Candida albicans Bifunctional hydroxyethylthiazole kinase/thiamine-phosphate diphosphorylase (THI6) [Q5AEJ1]

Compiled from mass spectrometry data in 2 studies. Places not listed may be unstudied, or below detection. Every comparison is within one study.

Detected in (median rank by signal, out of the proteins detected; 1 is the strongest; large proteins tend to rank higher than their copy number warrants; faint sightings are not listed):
- cultured cells [#2200 of 3800 (2 studies, 1300 to 3000)]

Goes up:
- Lee medium vs YNB minimal medium, in Candida albicans SC5314 cells: 4.7-fold (n=4)

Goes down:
- gid5 deletion vs wild type, in Candida albicans cells: 1.7-fold (n=3)